## wipi2 – WD repeat domain phosphoinositide-interacting protein 2, Danio rerio

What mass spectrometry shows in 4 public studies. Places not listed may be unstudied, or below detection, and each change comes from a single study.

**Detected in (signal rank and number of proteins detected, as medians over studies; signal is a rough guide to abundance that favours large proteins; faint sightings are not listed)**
- PAC2 cells — rank 1400 of 6400 (1 study)
- liver — rank 3000 of 5200 (1 study)
- embryo — rank 4700 of 7700 (1 study)
- larval trunk — rank 4700 of 6800 (1 study)